**Macaca fascicularis brain cDNA clone: QmoA-11786, similar to human microsomal glutathione S-transferase 3 (MGST3), mRNA, RefSeq: NM_004528.2 (MGST3) in Macaca fascicularis**

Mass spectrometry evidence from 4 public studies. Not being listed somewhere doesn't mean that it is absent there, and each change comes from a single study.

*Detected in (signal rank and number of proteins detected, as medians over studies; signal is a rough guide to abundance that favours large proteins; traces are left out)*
  cerebral cortex: #420 of 5300 (1 study)
  spinal cord: #530 of 5200 (1 study)
  liver: #1400 of 4300 (1 study)
  sperm: #870 of 1500 (1 study)

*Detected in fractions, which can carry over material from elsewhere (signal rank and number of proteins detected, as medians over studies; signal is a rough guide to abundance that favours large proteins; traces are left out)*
  cerebral cortex, synaptosomes: #580 of 7900 (1 study)